PNLIPRP2 – Triacylglycerol lipase, Macaca mulatta

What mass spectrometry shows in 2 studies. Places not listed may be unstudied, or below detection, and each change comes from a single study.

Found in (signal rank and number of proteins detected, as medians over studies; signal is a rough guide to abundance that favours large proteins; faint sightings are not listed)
- pancreas [rank 36 of 5300 (1 study)]

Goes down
- gestation day 110 vs day 85 [albumin-depleted amniotic fluid from pregnant rhesus macaques]: 3x (n=7)
- gestation day 135 vs day 85 [albumin-depleted amniotic fluid from pregnant rhesus macaques]: 3.1x (n=7)